## Proteome of human BEAS-2B bronchial epithelial cells after 24 h of 1 µM cadmium chloride

Human BEAS-2B bronchial epithelial cells were exposed to 1 µM cadmium chloride for 24 hours and compared with untreated cells. Cadmium enters cells through divalent metal transporters and activates the metal-responsive transcription factor MTF-1, which drives metallothionein genes. Metallothioneins bind cadmium and limit its toxicity.

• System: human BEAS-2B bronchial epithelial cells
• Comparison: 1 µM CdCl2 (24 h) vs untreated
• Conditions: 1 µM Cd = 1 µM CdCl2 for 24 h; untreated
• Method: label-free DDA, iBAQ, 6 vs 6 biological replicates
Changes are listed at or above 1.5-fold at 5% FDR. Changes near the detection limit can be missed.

Of 2555 proteins compared, 2 were higher and none lower in “1 µM Cd” than in “untreated”.

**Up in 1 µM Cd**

| gene | protein | fold | same direction in | q |
| --- | --- | --- | --- | --- |
| MT1E | Metallothionein-1E | 17× | 6/6 | 0.0006 |
| MT2A | Metallothionein-2 | 8.7× | 6/6 | 4e-06 |

At this low dose the two proteins that rose were metallothioneins: metallothionein-1E rose about 17-fold and metallothionein-2 about 9-fold. This is the classic first-line cellular defence against cadmium.